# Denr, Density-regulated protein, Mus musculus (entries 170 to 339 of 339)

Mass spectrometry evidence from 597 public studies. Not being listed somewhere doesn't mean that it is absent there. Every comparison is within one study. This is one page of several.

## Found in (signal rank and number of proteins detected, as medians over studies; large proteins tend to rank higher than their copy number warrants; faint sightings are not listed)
- striatum | rank 2300 of 5700 (7 studies, 690 to 3500)
- anterior presomitic mesoderm | rank 2700 of 7500 (1 study)
- kidney abscess (Mus musculus with Staphylococcus aureus) | rank 1400 of 2100 (1 study)
- lung | rank 2400 of 6300 (15 studies, middle half 1700 to 2700)
- abscess interface (Mus musculus with Staphylococcus aureus) | rank 1400 of 2200 (1 study)
- ovary | rank 2600 of 6900 (2 studies, 1400 to 3800)
- hepatoma cells | rank 2900 of 8600 (1 study)
- sublingual gland | rank 1900 of 3900 (1 study)
- macrophages | rank 2300 of 5500 (2 studies, 2200 to 2500)
- intestinal organoids | rank 2100 of 4600 (3 studies, 1600 to 2700)
- embryo | rank 2300 of 5400 (2 studies, 2000 to 2600)
- muscle satellite cells | rank 1600 of 2700 (1 study)
- kidney | rank 2400 of 5900 (16 studies, middle half 1900 to 3000)
- spermatogonia | rank 2500 of 5900 (2 studies, 1400 to 3500)
- epididymal white adipose tissue | rank 2400 of 5500 (4 studies, 1500 to 2800)
- forearm bone | rank 2600 of 6400 (1 study)
- cerebrospinal fluid | rank 1700 of 2800 (1 study)
- blastocyst | rank 2300 of 5100 (2 studies, 2300 to 2400)
- 3T3-L1 adipocytes | rank 1800 of 3000 (1 study)
- Th17 cells | rank 2600 of 6000 (1 study)
- B16 cells | rank 2500 of 5600 (1 study)
- thymus | rank 3000 of 7900 (2 studies, 1900 to 4000)
- cultured hippocampal neurons | rank 2200 of 4400 (1 study)
- spleen B cells | rank 2600 of 5900 (2 studies, 2100 to 3000)
- MutuDC cells | rank 2700 of 6400 (1 study)
- Pfa1 embryonic fibroblasts | rank 1800 of 2800 (1 study)
- thalamus | rank 3200 of 8800 (1 study)
- synovial fluid cells | rank 1900 of 3100 (1 study)
- prostate | rank 1900 of 3100 (2 studies, 1800 to 2100)
- cardiomyocytes | rank 2600 of 5800 (2 studies, 1800 to 3500)
- nucleus accumbens | rank 2500 of 5400 (1 study)
- ML-1 cells | rank 2900 of 7000 (1 study)
- corpus callosum | rank 2500 of 5100 (2 studies, 1400 to 3600)
- AML cells | rank 2600 of 5600 (1 study)
- mIMCD-3 cells | rank 2400 of 4700 (1 study)
- glomerulus | rank 3000 of 7400 (2 studies, 2800 to 3200)
- Ba/F3 cells | rank 2500 of 4900 (3 studies, 1800 to 2800)
- osteoclasts | rank 2100 of 3400 (1 study)
- lineage-negative bone marrow cells | rank 2200 of 4000 (1 study)
- liver-recruited macrophages | rank 2400 of 4600 (1 study)
- bone marrow neutrophils | rank 2200 of 4000 (3 studies, 1800 to 2400)
- hippocampal CA pyramidal cell layer | rank 2200 of 3800 (1 study)
- nucleus pulposus | rank 2300 of 4300 (1 study)
- spinal cord neural stem cells | rank 2600 of 5400 (1 study)
- immortalized macrophages | rank 2500 of 4900 (1 study)
- pericytes | rank 2500 of 5000 (1 study)
- lung neutrophils | rank 2300 of 4000 (2 studies, 2200 to 2400)
- kidney medullary cells | rank 2300 of 4200 (1 study)
- retina | rank 2400 of 4500 (5 studies, 1100 to 4800)
- primary myoblasts | rank 2600 of 5000 (2 studies, 2400 to 2800)
- peritoneal exudate cells | rank 2500 of 4700 (1 study)
- alveolar type 2 cells | rank 2200 of 3700 (1 study)
- stomach | rank 3200 of 7700 (3 studies, 1700 to 3800)
- aorta | rank 2600 of 4800 (1 study)
- tendon | rank 2200 of 3600 (1 study)
- cecum | rank 2400 of 4200 (1 study)
- mammary xenograft tumor (Homo sapiens with Mus musculus) | rank 3400 of 8100 (1 study)
- colon (Mus musculus with Citrobacter rodentium) | rank 2600 of 4700 (1 study)
- naive CD4+ T cells | rank 2100 of 3100 (1 study)
- glomeruli | rank 3700 of 9700 (1 study)
- MH22a cells | rank 3000 of 6300 (1 study)
- preosteoclasts | rank 2800 of 5600 (1 study)
- dentate gyrus | rank 2300 of 3800 (2 studies, 2000 to 2700)
- dentate gyrus granule cell layer | rank 2300 of 3700 (1 study)
- round spermatids | rank 3000 of 6100 (2 studies, 1900 to 4100)
- intestinal epithelial cells | rank 3200 of 7300 (1 study)
- Th2 cells | rank 3300 of 7200 (2 studies, 3200 to 3300)
- lung tumor | rank 2700 of 5000 (2 studies, 2500 to 2900)
- Hoxb8-derived neutrophils | rank 2400 of 3900 (1 study)
- activated splenocytes | rank 2800 of 5000 (1 study)
- subcutaneous adipose tissue | rank 3100 of 6200 (2 studies, 2500 to 3700)
- T-cell blasts | rank 2500 of 4100 (1 study)
- small intestine | rank 3100 of 6000 (2 studies, 2800 to 3400)
- reprogrammed hepatocytes | rank 2500 of 3800 (1 study)
- kidney tubules | rank 3200 of 6100 (2 studies, 2800 to 3500)
- bone marrow monocytes | rank 2600 of 4100 (1 study)
- proximal colon | rank 3200 of 5900 (1 study)
- distal colon | rank 3200 of 6000 (1 study)
- cortico-hippocampal neurons | rank 2600 of 3800 (1 study)
- MIN6 cells | rank 3900 of 8300 (1 study)
- small intestine epithelium | rank 2800 of 4200 (2 studies, 2200 to 3300)
- spinal cord stem cell cultures | rank 3000 of 4900 (1 study)
- Hepa 1-6 cells | rank 3400 of 6100 (2 studies, 2400 to 4500)
- cortical cultures | rank 2800 of 4200 (1 study)
- alveolar macrophages | rank 2800 of 4000 (1 study)
- colon epithelial cells | rank 3700 of 6800 (3 studies, 1300 to 4700)
- large intestine | rank 3800 of 7300 (1 study)
- astrocytes | rank 3600 of 6200 (1 study)
- ileum | rank 3600 of 6100 (1 study)
- NSC-34 cells | rank 3700 of 6300 (1 study)
- spermatocytes | rank 3900 of 7000 (1 study)
- E0771 cells | rank 3700 of 6000 (1 study)
- cortical astrocytes | rank 3900 of 6500 (1 study)
- primary neurons | rank 4600 of 9200 (1 study)

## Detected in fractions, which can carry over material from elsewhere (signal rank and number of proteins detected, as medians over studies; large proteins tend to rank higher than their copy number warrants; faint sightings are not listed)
- blood plasma, extracellular vesicles | rank 140 of 1500 (1 study)
- stem cells, chromatin | rank 580 of 4300 (1 study)
- embryonic stem cells, nucleus | rank 770 of 6700 (1 study)
- embryonic stem cells, nuclear extract | rank 660 of 3200 (2 studies, 610 to 720)
- cortical neuron neurites, neurites | rank 800 of 4500 (1 study)
- heart left ventricle, soluble fraction | rank 1000 of 5500 (1 study)
- C2C12 cells, cytoplasm | rank 1300 of 6900 (1 study)
- skeletal muscle, soluble fraction | rank 860 of 3100 (1 study)
- bone marrow neutrophils, neutrophil extracellular traps (Mus musculus with SFTS virus) | rank 1100 of 4200 (1 study)
- brain microvessels, microvascular fragments | rank 1700 of 9100 (1 study)
- hippocampus, synaptosomes | rank 1500 of 6600 (2 studies, 810 to 2200)
- hippocampus, cytosol | rank 1700 of 7800 (1 study)
- bone marrow neutrophils, neutrophil extracellular traps | rank 1300 of 4600 (1 study)
- bone marrow, cytoplasm | rank 1700 of 7300 (1 study)
- cortical neuron soma, soma | rank 1600 of 5800 (1 study)
- gonadal white adipocytes, culture medium | rank 2000 of 6900 (1 study)
- cerebral cortex, cytosol | rank 2100 of 8200 (1 study)
- cerebral cortex, synaptosomes | rank 2100 of 8100 (1 study)

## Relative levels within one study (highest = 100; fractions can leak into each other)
- brain 100, liver 88, kidney 49
- morula 100, 4-cell embryo 85, late 1-cell embryo 67, late 2-cell embryo 66, down to 8-cell embryo 48
- liver 100, subcutaneous white adipose tissue 100, gonadal adipose tissue 86, skeletal muscle 85, down to large intestine 25
- fractions of 4T1 cells: 2800 g pellet 100, large extracellular vesicles 89, small extracellular vesicles 59, blebbisomes 58, down to motile vesicles 44

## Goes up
- secreted proteins in concentrated culture supernatant of mouse 9091 pancreatic cancer cells | trametinib plus nintedanib (7 days) vs untreated | 1.6× (n=3)
- B cells purified from lymph nodes of adult C57BL/6 mice | anti-CD40 (40 h) vs naive | 1.8× (n=3)
- B cells purified from lymph nodes of adult C57BL/6 mice | anti-IgM (40 h) vs naive | 1.8× (n=3)
- B cells purified from lymph nodes of adult C57BL/6 mice | anti-IgM + anti-CD40 (40 h) vs naive | 1.8× (n=3)
- immortalized mouse embryonic fibroblasts | Lonp1 siRNA knockdown vs non-targeting siRNA, both in Clpp knockout cells | quantified only in CLPP KO + LONP1 KD (n=3)
- mouse E14Tg2a embryonic stem cells | serum/LIF steady state vs 2iL ground state | 1.8× (n=3)
- mouse E14Tg2a embryonic stem cells | epiblast-like stem cells (72 h) vs 2iL ground state | 1.7× (n=3)
- mouse E14Tg2a embryonic stem cells | 2iL to serum/LIF for 3 days vs 2iL | 1.6× (n=3)
- mouse E14Tg2a embryonic stem cells | 2iL to serum/LIF for 7 days vs 2iL | 1.5× (n=3)
- hearts of 26-day-old Bud23 fl/fl mice | Bud23 knockout (Mck-Cre) vs Cre-negative littermate control | quantified only in Bud23 knockout (n=3)
- immortalized mouse macrophages (wild type) | LPS (6 h) vs untreated | 2.1× (n=3)
- immortalized mouse macrophages (wild type) | LPS (24 h) vs untreated | 2.1× (n=3)
- immortalized mouse macrophages with CRISPR MARCKS knockout | LPS (6 h) vs untreated, in MARCKS knockout cells | 1.8× (n=3)
- immortalized mouse macrophages with CRISPR MARCKS knockout | LPS (24 h) vs untreated, in MARCKS knockout cells | 1.8× (n=3)
- kidney of 21-month-old male C57BL/6J mice | young plasma sEV injection vs PBS injection | 1.3× (n=4)
- mouse macrophages in culture | Neisseria OMVs (50 µg/mL, 24 h) vs PBS | 1.7× (n=3)
- macrophages differentiated in culture from mouse Hoxb8 progenitors with M-CSF | LPS (100 ng/ml, 24 h) vs untrained | 1.5× (n=4)
- macrophages differentiated in culture from mouse Hoxb8 progenitors with M-CSF | poly(I:C) (10 µg/ml, 24 h) vs untrained | 1.6× (n=4)
- cultured primary mouse mast cells | IgE and IL-4 vs untreated | 1.6× (n=4)
- MutuDC dendritic cell line from mouse | CpG vs mock | 2.1× (n=3)
- neocortex lysate of CD-1 mice | P0 vs E17 | 1.6× (n=3)
- mouse NIH-3T3 fibroblasts | valinomycin with oleic acid vs valinomycin alone | 1.8× (n=3)
- oocytes isolated from mouse ovaries | postnatal day 15 vs day 10 | 1.5× (n=6)
- photoreceptor segments of retinas from 2.5-month-old mice | rod-specific Vhl knockout vs control | 3.3× (n=6)
- subcutaneous white adipose tissue of adult male C57BL/6 mice | high-fat diet in low responders vs control diet | 1.9× (n=5)

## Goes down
- EpCAM+ colonic epithelial cells sorted from distal colon of C57BL/6 mice | wild-type C. rodentium-attached cells (6 dpi) vs uninfected | 2.3× (n=3)
- EpCAM+ colonic epithelial cells sorted from distal colon of C57BL/6 mice | CRM12 C. rodentium-attached cells (6 dpi) vs uninfected | 2.5× (n=3)
- EpCAM+ colonic epithelial cells sorted from distal colon of C57BL/6 mice | C. rodentium-attached vs non-attached cells, CRM12 infection at 6 dpi | 1.4× (n=3)
- mouse embryonic fibroblasts and early iPSC colonies during reprogramming with Yamanaka factors | CYLD-deficient vs wild-type, day 3 of reprogramming | 2.2× (n=3)
- mouse embryonic fibroblasts and early iPSC colonies during reprogramming with Yamanaka factors | CYLD-deficient vs wild-type, day 4 of reprogramming | 2.6× (n=3)
- immortalized mouse embryonic fibroblasts | Clpp knockout vs control, both with non-targeting siRNA | quantified only in control (n=3)
- neutrophils differentiated from mouse Hoxb8 cells for 4 days vs mouse Hoxb8 cell-derived progenitors, before differentiation | day 4 neutrophils vs day 0 progenitors, control cells | 1.6× (n=3)
- oocytes isolated from mouse ovaries | postnatal day 5 vs day 2 | 1.9× (n=6)
- primary hepatocytes isolated from liver of adult male C57BL/6NTac mice and 2D-cultured vs liver of adult male C57BL/6NTac mice | 24 h 2D culture of primary hepatocytes vs whole liver | 3× (n=8)
- serum-free conditioned medium of mouse RAW264.7 macrophage cells | DMXAA (4 h) vs DMSO | 2.6× (n=3)
- testes of adult mice | Mov10l1 conditional knockout vs littermate control | 1.7× (n=5)

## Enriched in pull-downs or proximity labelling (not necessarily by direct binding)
- streptavidin pull-downs from L3-L5 dorsal root ganglia of adult mice fed biotin water | Advillin-Cre TurboID vs Cre-negative control, both given biotin water | quantified only in TurboID neurons (n=8)
- anti-FLAG pull-downs from Atg7 knockout mouse embryonic fibroblasts | ATG7(2) pull-down vs empty vector pull-down | quantified only in ATG7(2) bait (n=3)
- anti-FLAG pull-downs from Eif4a2-knockout mouse embryonic stem cells | FLAG-Eif4a2 isoform 1 pull-down vs empty FLAG vector | quantified only in Eif4a2 iso1 (n=3)

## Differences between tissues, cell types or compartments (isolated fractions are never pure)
- extracellular vesicles from mouse 4T1 breast cancer cells | MoVes vs large EVs | 2.3× lower (n=3)
- Mus musculus | brain capillary fraction vs whole brain lysate | 2.7× lower (n=4)
- Mus musculus | GFP-positive interneurons vs GFP-negative cells, both from sham mice | 1.6× lower (n=6)
- Mus musculus | kidney vs brain | 2× lower (n=2)
- Mus musculus nuclear extract | kidney vs liver, ZT4 | 1.5× lower (n=3)
- Mus musculus nuclear extract | kidney vs liver, ZT10 | 2.1× lower (n=3)
- Mus musculus | Lgr5-high cells vs Lgr5-low cells | 1.6× higher (n=12)
- Mus musculus nuclear extract | lung vs liver, ZT10 | 2.1× lower (n=3)
- Mus musculus | pDC vs cDC2 | 1.7× higher (n=4)
- soleus muscle of mice, dissected into parts | tendon vs central muscle | 3.9× lower (n=4)
- soleus muscle of mice, dissected into parts | tendon vs muscle-tendon junction | 3.2× lower (n=4)

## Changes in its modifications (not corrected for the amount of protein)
- S73 phosphorylation (Q9CQJ6): mouse Ba/F3 pro-B cells expressing JAK2 | JAK2 V617F vs wild-type JAK2, both untreated | 2× lower (n=4)
- S73 phosphorylation (Q9CQJ6): mouse embryonic stem cells grown in SILAC medium | etoposide (0.5 µM, 4 h) vs untreated | 1.6× lower (n=2)
- S73 phosphorylation (Q9CQJ6): mouse NMuMG mammary epithelial cells stably expressing the indicated construct | Fgfr2 lacking exon 18 vs full-length Fgfr2 | quantified only in Fgfr2-dE18 (n=4)
- Y27 phosphotyrosine (Q9CQJ6): mouse NMuMG mammary epithelial cells stably expressing the indicated construct | Fgfr2 lacking exon 18 vs full-length Fgfr2 | 2.4× higher (n=3)